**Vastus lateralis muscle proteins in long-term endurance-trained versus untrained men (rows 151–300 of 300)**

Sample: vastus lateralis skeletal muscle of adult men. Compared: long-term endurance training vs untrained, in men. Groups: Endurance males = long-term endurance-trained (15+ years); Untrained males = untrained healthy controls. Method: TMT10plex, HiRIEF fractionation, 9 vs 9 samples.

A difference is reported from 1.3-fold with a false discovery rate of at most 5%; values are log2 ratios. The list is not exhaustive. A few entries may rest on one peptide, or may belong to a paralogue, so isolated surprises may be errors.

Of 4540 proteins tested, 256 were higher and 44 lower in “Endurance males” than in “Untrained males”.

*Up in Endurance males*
• COX7C – cytochrome c oxidase subunit 7C  +0.5
• ABCB7 – Iron-sulfur clusters transporter ABCB7, mitochondrial  +0.5
• MLYCD – Malonyl-CoA decarboxylase, mitochondrial  +0.5
• DARS2 – Aspartate--tRNA ligase, mitochondrial  +0.5
• RDH13 – Retinol dehydrogenase 13  +0.5
• ATP5F1E – ATP synthase F(1) complex subunit epsilon, mitochondrial  +0.5
• MRPS28 – Small ribosomal subunit protein bS1m  +0.5
• ACAT1 – Acetyl-CoA acetyltransferase, mitochondrial  +0.5
• SUCLG1 – Succinate--CoA ligase [ADP/GDP-forming] subunit alpha, mitochondrial  +0.5
• BAZ1B – Tyrosine-protein kinase BAZ1B  +0.5
• RETSAT – All-trans-retinol 13,14-reductase  +0.5
• COA4 – Cytochrome c oxidase assembly factor 4 homolog, mitochondrial  +0.5
• OXA1L – OXA1L mitochondrial inner membrane protein  +0.5
• NDUFS7 – NADH dehydrogenase [ubiquinone] iron-sulfur protein 7, mitochondrial  +0.5
• VEZF1 – vascular endothelial zinc finger 1  +0.5
• PLIN5 – Perilipin-5  +0.5
• MIEF1 – Mitochondrial ribosome and complex I assembly factor AltMIEF1  +0.5
• SLC25A51 – Mitochondrial nicotinamide adenine dinucleotide transporter SLC25A51  +0.5
• LETM1 – Mitochondrial proton/calcium exchanger protein  +0.5
• ATP5F1D – ATP synthase F(1) complex subunit delta, mitochondrial  +0.5
• NDUFA2 – NADH dehydrogenase [ubiquinone] 1 alpha subcomplex subunit 2  +0.5
• MPC2 – mitochondrial pyruvate carrier 2  +0.5
• NDUFC1 – NADH dehydrogenase [ubiquinone] 1 subunit C1, mitochondrial  +0.5
• FAM162A – family with sequence similarity 162 member A  +0.5
• ACSS1 – Acetyl-coenzyme A synthetase 2-like, mitochondrial  +0.5
• SLC25A42 – Mitochondrial coenzyme A transporter SLC25A42  +0.5
• ME3 – NADP-dependent malic enzyme, mitochondrial  +0.5
• SLC25A19 – Mitochondrial thiamine pyrophosphate carrier  +0.5
• FASTKD1 – FAST kinase domain-containing protein 1, mitochondrial  +0.5
• NELFB – Negative elongation factor B  +0.5
• AURKAIP1 – Small ribosomal subunit protein mS38  +0.5
• ATP5PD – ATP synthase peripheral stalk subunit d, mitochondrial  +0.5
• CYCS – cytochrome c, somatic  +0.5
• MTIF2 – Translation initiation factor IF-2, mitochondrial  +0.5
• PPIF – Peptidyl-prolyl cis-trans isomerase F, mitochondrial  +0.5
• ACAA2 – 3-ketoacyl-CoA thiolase, mitochondrial  +0.5
• NDUFV2 – NADH dehydrogenase [ubiquinone] flavoprotein 2, mitochondrial  +0.5
• HINT2 – Adenosine 5'-monophosphoramidase HINT2  +0.5
• COX7A1 – Cytochrome c oxidase subunit 7A1, mitochondrial  +0.5
• SIRT3 – NAD-dependent protein deacetylase sirtuin-3, mitochondrial  +0.5
• MRPS21 – Small ribosomal subunit protein bS21m  +0.5
• COX5A – Cytochrome c oxidase subunit 5A, mitochondrial  +0.5
• ISCU – iron-sulfur cluster assembly enzyme  +0.5
• TIMM8A – Mitochondrial import inner membrane translocase subunit Tim8 A  +0.4
• HSPA9 – Stress-70 protein, mitochondrial  +0.4
• MCCC2 – Methylcrotonoyl-CoA carboxylase beta chain, mitochondrial  +0.4
• NDUFA9 – NADH dehydrogenase [ubiquinone] 1 alpha subcomplex subunit 9, mitochondrial  +0.4
• CHCHD4 – Mitochondrial intermembrane space import and assembly protein 40  +0.4
• NDUFB1 – NADH dehydrogenase [ubiquinone] 1 beta subcomplex subunit 1  +0.4
• ABHD5 – abhydrolase domain containing 5, lysophosphatidic acid acyltransferase  +0.4
• NDUFA4 – Cytochrome c oxidase subunit NDUFA4  +0.4
• NDUFB10 – NADH dehydrogenase [ubiquinone] 1 beta subcomplex subunit 10  +0.4
• AP003108.2 – novel transcript  +0.4
• ATP5PO – ATP synthase peripheral stalk subunit OSCP, mitochondrial  +0.4
• UQCC6 – Ubiquinol-cytochrome c reductase complex assembly factor 6  +0.4
• MRPS7 – Small ribosomal subunit protein uS7m  +0.4
• SIRT2 – NAD-dependent protein deacetylase sirtuin-2  +0.4
• AC139530.2 – novel protein  +0.4
• COX5B – Cytochrome c oxidase subunit 5B, mitochondrial  +0.4
• NDUFS4 – NADH dehydrogenase [ubiquinone] iron-sulfur protein 4, mitochondrial  +0.4
• NDUFB5 – NADH dehydrogenase [ubiquinone] 1 beta subcomplex subunit 5, mitochondrial  +0.4
• NDUFS5 – NADH dehydrogenase [ubiquinone] iron-sulfur protein 5  +0.4
• UQCRB – Cytochrome b-c1 complex subunit 7  +0.4
• SHMT2 – Serine hydroxymethyltransferase, mitochondrial  +0.4
• MRPS35 – Small ribosomal subunit protein mS35  +0.4
• MT-CO2 – Cytochrome c oxidase subunit 2  +0.4
• HSPE1 – 10 kDa heat shock protein, mitochondrial  +0.4
• FOXRED1 – FAD dependent oxidoreductase domain containing 1  +0.4
• TIMM44 – Mitochondrial import inner membrane translocase subunit TIM44  +0.4
• MICOS13 – MICOS complex subunit MIC13  +0.4
• LYRM7 – Complex III assembly factor LYRM7  +0.4
• ATPAF1 – ATP synthase mitochondrial F1 complex assembly factor 1  +0.4
• SLC25A3 – Solute carrier family 25 member 3  +0.4
• SLC25A13 – Electrogenic aspartate/glutamate antiporter SLC25A13, mitochondrial  +0.4
• NDUFB8 – NADH dehydrogenase [ubiquinone] 1 beta subcomplex subunit 8, mitochondrial  +0.4
• NDUFAF7 – Protein arginine methyltransferase NDUFAF7, mitochondrial  +0.4
• SDHB – succinate dehydrogenase complex iron sulfur subunit B  +0.4
• ATP5MG – ATP synthase F(0) complex subunit g, mitochondrial  +0.4
• NIPSNAP1 – Protein NipSnap homolog 1  +0.4
• NDUFA10 – NADH dehydrogenase [ubiquinone] 1 alpha subcomplex subunit 10, mitochondrial  +0.4
• NUDT19 – Acyl-coenzyme A diphosphatase NUDT19  +0.4
• ATP5F1C – ATP synthase F(1) complex subunit gamma, mitochondrial  +0.4
• COX15 – Heme A synthase COX15  +0.4
• PRORP – Mitochondrial ribonuclease P catalytic subunit  +0.4
• SDHC – Succinate dehydrogenase cytochrome b560 subunit, mitochondrial  +0.4
• NDUFA12 – NADH dehydrogenase [ubiquinone] 1 alpha subcomplex subunit 12  +0.4
• NDUFA7 – NADH dehydrogenase [ubiquinone] 1 alpha subcomplex subunit 7  +0.4
• MRPS17 – mitochondrial ribosomal protein S17  +0.4
• HDDC3 – Guanosine-3',5'-bis(diphosphate) 3'-pyrophosphohydrolase MESH1  +0.4
• SDHD – Succinate dehydrogenase [ubiquinone] cytochrome b small subunit, mitochondrial  +0.4
• HSD17B10 – 3-hydroxyacyl-CoA dehydrogenase type-2  +0.4
• SYNJ2BP-COX16 – SYNJ2BP-COX16 readthrough  +0.4
• ACAA1 – 3-ketoacyl-CoA thiolase, peroxisomal  +0.4
• MRPS2 – Small ribosomal subunit protein uS2m  +0.4
• SUCLA2 – succinate-CoA ligase ADP-forming subunit beta  +0.4
• NDUFB9 – NADH:ubiquinone oxidoreductase subunit B9  +0.4
• BCS1L – Mitochondrial chaperone BCS1  +0.4
• LIPE – Hormone-sensitive lipase  +0.4
• FABP3 – fatty acid binding protein 3  +0.4
• NDUFA11 – NADH dehydrogenase [ubiquinone] 1 alpha subcomplex subunit 11  +0.4
• EHHADH – Peroxisomal bifunctional enzyme  +0.4
• UQCRFS1 – Cytochrome b-c1 complex subunit Rieske, mitochondrial  +0.4
• DBT – Lipoamide acyltransferase component of branched-chain alpha-keto acid dehydrogenase complex, mitochondrial  +0.4
• IDH2 – Isocitrate dehydrogenase [NADP], mitochondrial  +0.4
• MTRES1 – Mitochondrial transcription rescue factor 1  +0.4
• PTPMT1 – Phosphatidylglycerophosphatase and protein-tyrosine phosphatase 1  +0.4
• NIPSNAP3A – Protein NipSnap homolog 3A  +0.4
• PC – Pyruvate carboxylase, mitochondrial  +0.4
• COX6B1 – Cytochrome c oxidase subunit 6B1  +0.4
• BDH1 – D-beta-hydroxybutyrate dehydrogenase, mitochondrial  +0.4
• NFU1 – NFU1 iron-sulfur cluster scaffold homolog, mitochondrial  +0.4
• DMPK – Myotonin-protein kinase  +0.4
• SDHB – Succinate dehydrogenase [ubiquinone] iron-sulfur subunit, mitochondrial  +0.4
• TRAP1 – Heat shock protein 75 kDa, mitochondrial  +0.4
• ETFDH – Electron transfer flavoprotein-ubiquinone oxidoreductase, mitochondrial  +0.4
• NDUFC2 – NADH dehydrogenase [ubiquinone] 1 subunit C2  +0.4
• ATP5F1A – ATP synthase F(1) complex subunit alpha, mitochondrial  +0.4
• ACSF3 – Malonate--CoA ligase ACSF3, mitochondrial  +0.4
• HSDL2 – Hydroxysteroid dehydrogenase-like protein 2  +0.4
• MRPS18B – Small ribosomal subunit protein mS40  +0.4
• ECHDC1 – Ethylmalonyl-CoA decarboxylase  +0.4
• APOO – apolipoprotein O  +0.4
• SLC25A4 – ADP/ATP translocase 1  +0.4
• FASTKD2 – FAST kinase domain-containing protein 2, mitochondrial  +0.4
• MRPS12 – Small ribosomal subunit protein uS12m  +0.4
• GLRX2 – Glutaredoxin-2, mitochondrial  +0.4
• RTN4IP1 – NAD(P)H oxidoreductase RTN4IP1, mitochondrial  +0.4
• DCXR – L-xylulose reductase  +0.4
• ACO2 – Aconitate hydratase, mitochondrial  +0.4
• PCCA – Propionyl-CoA carboxylase alpha chain, mitochondrial  +0.4
• ACADS – Short-chain specific acyl-CoA dehydrogenase, mitochondrial  +0.4
• NDUFB11 – NADH dehydrogenase [ubiquinone] 1 beta subcomplex subunit 11, mitochondrial  +0.4
• HSCB – Iron-sulfur cluster co-chaperone protein HscB  +0.4
• PRXL2A – Peroxiredoxin-like 2A  +0.4
• PDHA1 – Pyruvate dehydrogenase E1 component subunit alpha, somatic form, mitochondrial  +0.4
• ACAD9 – Complex I assembly factor ACAD9, mitochondrial  +0.4
• HSD17B8 – (3R)-3-hydroxyacyl-CoA dehydrogenase  +0.4
• TAMM41 – Phosphatidate cytidylyltransferase, mitochondrial  +0.4
• PISD – phosphatidylserine decarboxylase  +0.4
• PARL – presenilin associated rhomboid like  +0.4
• PNPT1 – Polyribonucleotide nucleotidyltransferase 1, mitochondrial  +0.4
• NDUFAF2 – NADH dehydrogenase [ubiquinone] 1 alpha subcomplex assembly factor 2  +0.4
• ACSS3 – acyl-CoA synthetase short chain family member 3  +0.4
• AGBL1 – Cytosolic carboxypeptidase 4  +0.4
• NDUFA8 – NADH dehydrogenase [ubiquinone] 1 alpha subcomplex subunit 8  +0.4
• RFTN1 – Raftlin  +0.4
• MT-ND2 – NADH-ubiquinone oxidoreductase chain 2  +0.4
• TOMM22 – Mitochondrial import receptor subunit TOM22 homolog  +0.4
• DAP3 – Small ribosomal subunit protein mS29  +0.4
• NDUFS3 – NADH dehydrogenase [ubiquinone] iron-sulfur protein 3, mitochondrial  +0.4